**LSM12 (Protein LSM12) in Saccharomyces cerevisiae**

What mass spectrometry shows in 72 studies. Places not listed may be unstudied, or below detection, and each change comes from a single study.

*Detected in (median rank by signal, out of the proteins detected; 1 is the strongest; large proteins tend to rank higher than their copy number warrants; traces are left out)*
• cultured cells | #1300 of 3300 (65 studies, middle half 990 to 1400)
• meiotic cells | #1200 of 2600 (1 study)
• colonies | #1600 of 2500 (1 study)

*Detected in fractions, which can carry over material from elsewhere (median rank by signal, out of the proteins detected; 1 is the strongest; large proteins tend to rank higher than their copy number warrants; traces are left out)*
• cultured cells, 78,000 g pellet | #430 of 2800 (1 study)
• cultured cells, 24,000 g pellet | #630 of 3400 (1 study)
• cultured cells, 12,000 g pellet | #660 of 3600 (1 study)
• cultured cells, 6,000 g pellet | #730 of 4000 (1 study)
• cultured cells, 1,000 g pellet | #750 of 3900 (1 study)
• cultured cells, crude membranes | #770 of 3500 (1 study)
• cultured cells, 3,000 g pellet | #810 of 3900 (1 study)
• cultured cells, insoluble fraction | #860 of 3000 (2 studies, 820 to 900)

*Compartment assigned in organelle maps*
• cytosol | yeast cells
• nucleus | yeast cells

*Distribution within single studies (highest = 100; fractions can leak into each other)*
• fractions of cultured cells: crude membranes 100, carbonate-washed membranes 78, whole 53, ER membranes, Rtn1 immunoisolation 38
• fractions of cultured cells: 6,000 g pellet 100, 3,000 g pellet 96, 78,000 g pellet 93, 1,000 g pellet 91, down to cytosol 33

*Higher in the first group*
• nitrogen limitation (C/N 30) vs carbon limitation, in Saccharomyces cerevisiae chemostat cultures at dilution rate 0.2 per hour: 1.3× (n=2)
• nitrogen limitation (C/N 50) vs carbon limitation, in Saccharomyces cerevisiae chemostat cultures at dilution rate 0.2 per hour: 1.5× (n=2)

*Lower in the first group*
• 37 °C for 30 min then recovery at 25 °C vs 25 °C, in soluble fraction of Saccharomyces cerevisiae cultures: 1.9× (n=3)
• desiccated and rehydrated soluble fraction vs total lysate, in clarified lysate of Saccharomyces cerevisiae BY4742 cells from log-phase culture: 1.7× (n=3)
• Sam37 S194E,S199E,T201E phosphomimetic mutant vs wild type, both at 37 °C, in mitochondria isolated from Saccharomyces cerevisiae YPH499 cells: 1.7× (n=4)

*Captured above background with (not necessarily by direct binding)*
• Dhh1-TAP pull-down vs total extract, in TAP-tag purifications from Saccharomyces cerevisiae cells vs total protein extract of Saccharomyces cerevisiae cells: quantified only in Dhh1 pull-down (n=3)
• Lsm1-TAP pull-down vs total extract, in TAP-tag purifications from Saccharomyces cerevisiae cells vs total protein extract of Saccharomyces cerevisiae cells: quantified only in Lsm1 pull-down (n=3)
• Lsm7-TAP pull-down vs total extract, in TAP-tag purifications from Saccharomyces cerevisiae cells vs total protein extract of Saccharomyces cerevisiae cells: quantified only in Lsm7 pull-down (n=3)
• Pat1-TAP pull-down vs total extract, in TAP-tag purifications from Saccharomyces cerevisiae cells vs total protein extract of Saccharomyces cerevisiae cells: quantified only in Pat1 pull-down (n=3)